# Zfp275 – Zinc finger protein 275 in Mus musculus

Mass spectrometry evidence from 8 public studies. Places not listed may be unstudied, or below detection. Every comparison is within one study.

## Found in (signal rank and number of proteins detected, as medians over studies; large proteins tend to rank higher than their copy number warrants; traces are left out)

cortical neurons: #3000 of 5400 (1 study)

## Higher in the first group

CD3/CD28 activation for 24 h vs non-stimulated, empty vector [primary CD4+ T cells from mice transduced with an empty vector]: 2.2× (n=4)
CD3/CD28 activation for 48 h vs non-stimulated, empty vector [primary CD4+ T cells from mice transduced with an empty vector]: 2.5× (n=4)
CD3/CD28 stimulation for 48 h vs not stimulated, Foxk1 knockout [CD8+ T cells from wild-type mice]: 1.5× (n=4)

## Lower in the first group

24 h starvation vs untreated [cultured Kras-driven mouse cancer cells (PMXS vector control line)]: 1.3× (n=3)
200 nM halofuginone (5 h) vs untreated, in eIF2α S/S cells [mouse embryonic fibroblasts with wild-type eIF2α (S/S)]: 1.6× (n=2)
200 nM halofuginone (5 h) vs untreated, in eIF2α A/A cells [mouse embryonic fibroblasts with non-phosphorylatable eIF2α (S51A, A/A)]: 1.4× (n=2)

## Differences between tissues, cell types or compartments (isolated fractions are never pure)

lung vs liver, ZT10 [Mus musculus nuclear extract]: quantified only in Lung ZT10 (n=3)

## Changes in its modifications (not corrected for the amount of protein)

S159 phosphorylation (G3X904): Ybx1 shRNA knockdown vs non-targeting shRNA [mouse Ba/F3 pro-B cells expressing JAK2 V617F]: 1.6× higher (n=4)
S159 phosphorylation (G3X904): HBSS starvation (1 h) vs fed DMEM, in ULK1-re-expressing cells [ULK1/ULK2 double knockout mouse embryonic fibroblasts]: 1.5× lower (n=5)